## Neurospora crassa ABC transporter (NCU04097)

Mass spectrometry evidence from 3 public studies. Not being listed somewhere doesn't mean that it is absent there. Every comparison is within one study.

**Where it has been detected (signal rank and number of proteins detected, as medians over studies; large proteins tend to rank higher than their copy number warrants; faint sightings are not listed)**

- cultured cells; #830 of 3200 (2 studies, 710 to 950)
- mycelium; #1100 of 3600 (1 study)
- conidia; #1400 of 3600 (1 study)